== Vitis vinifera Isoflavone reductase-like protein 5 (ifrl5) [Q3KN68] ==

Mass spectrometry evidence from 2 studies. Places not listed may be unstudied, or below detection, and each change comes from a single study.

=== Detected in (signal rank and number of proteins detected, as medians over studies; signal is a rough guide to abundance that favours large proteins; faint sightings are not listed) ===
- berry skin (Vitis vinifera with Vitis labrusca) — #66 of 820 (1 study)
- berry skin (Vitis vinifera with Vitis berlandieri with Vitis riparia) — #100 of 1000 (1 study)
- berry skin — #150 of 1000 (1 study)
- leaf (Vitis vinifera with Grapevine red blotch virus) — #1700 of 3000 (1 study)